Title: RBT1, Cell wall protein RBT1, Candida albicans [Q59TP1]

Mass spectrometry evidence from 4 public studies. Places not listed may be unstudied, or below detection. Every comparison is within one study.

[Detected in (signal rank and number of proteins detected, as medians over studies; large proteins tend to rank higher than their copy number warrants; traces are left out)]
* cultured cells | rank 1900 of 3600 (3 studies, 1900 to 2000)

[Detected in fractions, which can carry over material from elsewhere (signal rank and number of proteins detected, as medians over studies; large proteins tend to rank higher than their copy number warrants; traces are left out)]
* biofilm, extracellular vesicles | rank 72 of 400 (1 study)

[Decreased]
* gid5 deletion vs wild type — Candida albicans cells — 3× (n=3)